Title: 2-oxoglutarate dehydrogenase E1 component (odhA) in Staphylococcus aureus

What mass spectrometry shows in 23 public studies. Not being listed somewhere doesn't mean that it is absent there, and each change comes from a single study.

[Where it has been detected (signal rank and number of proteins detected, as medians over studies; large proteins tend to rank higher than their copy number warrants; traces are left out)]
• cultured cells; #230 of 1300 (18 studies, middle half 150 to 410)

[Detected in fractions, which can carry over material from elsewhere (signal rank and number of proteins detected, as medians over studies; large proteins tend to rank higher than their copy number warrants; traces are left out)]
• cultured cells, insoluble fraction; #22 of 600 (1 study)
• cultured cells, cytoplasm; #100 of 730 (1 study)
• cultured cells, cell surface; #130 of 660 (2 studies, 99 to 160)
• cultured cells, culture medium; #150 of 590 (1 study)

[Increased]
• A549 cell infection environment vs TSB medium [ciprofloxacin-resistant Staphylococcus aureus (strain NCTC 8325 background)]: 1.7x (n=3)
• 6 h vs 3 h of growth [cells of Staphylococcus aureus USA300 LAC grown in TSB]: 2.7x (n=4)
• 16 h vs 3 h of growth [cells of Staphylococcus aureus USA300 LAC grown in TSB]: 4x (n=4)
• 16 h vs 3 h of growth [secreted proteins from Staphylococcus aureus USA300 LAC cultures grown in TSB]: 2.9x (n=4)
• growth on bovine serum vs growth on BHI [Staphylococcus aureus JE2 (MRSA) cultures grown on agar]: 2.6x (n=5)
• growth in milk vs growth on BHI [Staphylococcus aureus JE2 (MRSA) cultures grown on agar]: 2.4x (n=5)

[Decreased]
• ciprofloxacin-resistant vs ciprofloxacin-sensitive strain, both in TSB medium [ciprofloxacin-resistant Staphylococcus aureus (strain NCTC 8325 background) vs ciprofloxacin-sensitive Staphylococcus aureus (strain NCTC 8325 background)]: 1.6x (n=3)
• monensin-resistant mutant 3 vs susceptible parent strain [Staphylococcus aureus USA300 JE2 strains grown in Mueller-Hinton broth]: 1.5x (n=2)
• monensin-resistant mutant 4 vs susceptible parent strain [Staphylococcus aureus USA300 JE2 strains grown in Mueller-Hinton broth]: 1.4x (n=2)
• 500 µM 2,2-dipyridyl (6 h) vs untreated [Staphylococcus aureus USA300 LAC wild-type cells grown in TSB]: 6.6x (n=3)
• TiO2 nanotube surface vs plain 3D-printed titanium surface [Staphylococcus aureus NCTC 8325 bacteria adhered to 3D-printed Ti-6Al-4V ELI surfaces for 8 h]: 2.8x (n=3)